Os06g0683200 protein (Os06g0683200) in Oryza sativa [Q653V9]

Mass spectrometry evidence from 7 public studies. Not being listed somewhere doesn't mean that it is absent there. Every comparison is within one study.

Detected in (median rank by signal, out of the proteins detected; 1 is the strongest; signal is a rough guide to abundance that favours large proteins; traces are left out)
* seedling; #510 of 4200 (1 study)
* leaf; #910 of 7500 (5 studies, 510 to 5400)
* shoot (Oryza sativa with Rhizoctonia solani); #1900 of 4300 (1 study)
* shoot; #2000 of 4300 (1 study)